## ZEAMMB73_Zm00001d033623 (Lipoxygenase) in Zea mays [A0A1D6L0J4]

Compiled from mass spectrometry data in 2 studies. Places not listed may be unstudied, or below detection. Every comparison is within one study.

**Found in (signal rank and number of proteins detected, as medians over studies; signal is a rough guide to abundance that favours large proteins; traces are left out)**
root (Zea mays with Herbaspirillum seropedicae)	rank 290 of 1000 (1 study)
embryo	rank 450 of 1400 (1 study)

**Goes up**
callus induced from immature embryo (one month) vs immature embryo — callus induced in culture from immature zygotic embryos of maize Tuxpeño VS-535 vs immature zygotic embryos of maize Tuxpeño VS-535 — quantified only in Callus from immature (n=3)
callus induced from mature embryo (one month) vs mature embryo — callus induced in culture from mature zygotic embryos of maize Tuxpeño VS-535 vs mature zygotic embryos of maize Tuxpeño VS-535 — 4.8-fold (n=3)
mature embryo vs immature embryo — mature zygotic embryos of maize Tuxpeño VS-535 vs immature zygotic embryos of maize Tuxpeño VS-535 — quantified only in Mature embryo (n=3)